## PE P-34:3

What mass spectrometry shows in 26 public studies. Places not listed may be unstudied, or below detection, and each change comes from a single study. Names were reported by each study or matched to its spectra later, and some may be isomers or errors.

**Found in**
• blood plasma (Homo sapiens)  7 studies
• sciatic nerve (Mus musculus)  3 studies
• blood serum (Homo sapiens)  2 studies
• eggs (Aedes albopictus)  1 study
• white adipose tissue (Homo sapiens)  1 study
• Huh7 cells (Homo sapiens)  1 study
• Huh-7 Lok cells (Homo sapiens)  1 study
• GSC 8-11 cells (Homo sapiens)  1 study
• pancreatic cyst fluid (Homo sapiens)  1 study
• skeletal muscle (Homo sapiens)  1 study
• muscle (Homo sapiens)  1 study
• 22Rv1 cells (Homo sapiens)  1 study
• umbilical cord blood plasma (Homo sapiens)  1 study
• cord blood plasma (Homo sapiens)  1 study
• feces (Homo sapiens)  1 study
• thyroid (Homo sapiens)  1 study
• blood plasma (Mus musculus)  1 study
• retina (Mus musculus)  1 study
• liver (Mus musculus)  1 study
• dorsal root ganglion (Mus musculus)  1 study
• kidney (Mus musculus)  1 study
• distal colon (Rattus norvegicus)  1 study
• blood plasma (Rattus norvegicus)  1 study
• hippocampus (Rattus norvegicus)  1 study
• cortex (Rattus norvegicus)  1 study
• hypothalamus (Rattus norvegicus)  1 study
• gastrocnemius muscle (Rattus norvegicus)  1 study
• skeletal muscle (vastus lateralis) (Rattus norvegicus)  1 study
• heart (Rattus norvegicus)  1 study
• kidney (Rattus norvegicus)  1 study
• adrenal gland (Rattus norvegicus)  1 study
• colon (Rattus norvegicus)  1 study
• spleen (Rattus norvegicus)  1 study
• ovary (Rattus norvegicus)  1 study
• lung (Rattus norvegicus)  1 study
• small intestine (Rattus norvegicus)  1 study
• liver (Rattus norvegicus)  1 study
• brown adipose tissue (Rattus norvegicus)  1 study
• white adipose tissue (Rattus norvegicus)  1 study
• vena cava (Rattus norvegicus)  1 study

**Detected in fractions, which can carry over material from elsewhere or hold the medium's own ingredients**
• gastrocnemius muscle, mitochondria (Rattus norvegicus)  1 study

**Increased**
• 10 days after rotator cuff tear vs before tear [left supraspinatus muscle of rats]: 1.8-fold (n=5)
• 30 days after rotator cuff tear vs before tear [left supraspinatus muscle of rats]: 1.9-fold (n=5)

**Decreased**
• 6 months vs baseline on the Ornish diet [plasma of obese postmenopausal breast cancer survivors on the Ornish diet weight-loss program]: 3-fold (n=10)
• fish oil vs no fish oil, with tumor [distal colon of rats]: 1.9-fold (n=3)

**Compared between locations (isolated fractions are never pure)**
• cord blood vs first trimester maternal plasma [Homo sapiens]: 2.1-fold lower (n=44)